# inaA – InaA protein, Pseudomonas aeruginosa

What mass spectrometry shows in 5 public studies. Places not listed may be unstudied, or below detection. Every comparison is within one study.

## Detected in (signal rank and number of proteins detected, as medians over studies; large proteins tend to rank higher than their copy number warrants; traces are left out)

cultured cells (Pseudomonas aeruginosa with Pseudomonas phage WCHPA-P1); #1300 of 3400 (1 study)
cultured cells (Pseudomonas aeruginosa with Pseudomonas phage phiKZ); #1400 of 3300 (1 study)
cultured cells; #1900 of 3600 (4 studies, 1400 to 2600)

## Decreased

24 h carbon starvation (after nitrogen starvation) vs 48 h nitrogen starvation, in Pseudomonas aeruginosa UCBPP-PA14 cells in MOPS minimal medium: 4.7-fold (n=4)